# Rattus norvegicus Smyd3 (Histone-lysine N-methyltransferase SMYD3)

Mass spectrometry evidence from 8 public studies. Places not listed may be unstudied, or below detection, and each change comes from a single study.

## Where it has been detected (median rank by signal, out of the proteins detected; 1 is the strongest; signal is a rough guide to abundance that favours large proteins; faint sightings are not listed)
PC12 cells [no. 2500 of 3900 (1 study)]
cerebellum molecular layer [no. 3300 of 5100 (1 study)]
NR8383 cells [no. 3900 of 6000 (1 study)]
neurointermediate lobe of pituitary [no. 4300 of 7000 (1 study)]
frontal cortex [no. 4000 of 5800 (2 studies, 3300 to 4700)]
INS-1E cells [no. 5700 of 10000 (1 study)]

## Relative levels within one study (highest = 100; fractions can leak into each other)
fractions of INS-1E cells: cytoplasm 100, whole 27, membranes 8, nucleus 6

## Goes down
angiotumoroids of primary rat breast tumor cells co-cultured with adipose-derived microvascular fragments in low-attachment culture vs spheroids of primary rat breast tumor cells grown in low-attachment culture; angiotumoroid (tumor cells plus microvascular fragments) vs tumor cell spheroid: 4.8-fold (n=4)

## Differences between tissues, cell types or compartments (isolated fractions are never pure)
Rattus norvegicus INS-1E cells; cytoplasm vs total lysate: 2.6-fold higher (n=3)